Title: Proteasome subunit alpha type (LOC100799108), Glycine max

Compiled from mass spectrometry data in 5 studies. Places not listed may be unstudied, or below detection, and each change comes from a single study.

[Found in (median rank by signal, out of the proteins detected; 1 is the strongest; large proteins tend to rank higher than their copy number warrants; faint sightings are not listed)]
* root: rank 240 of 5500 (1 study)
* radicle: rank 240 of 3100 (1 study)
* alternative protein food: rank 470 of 4300 (1 study)
* leaf: rank 1000 of 4500 (2 studies, 530 to 1600)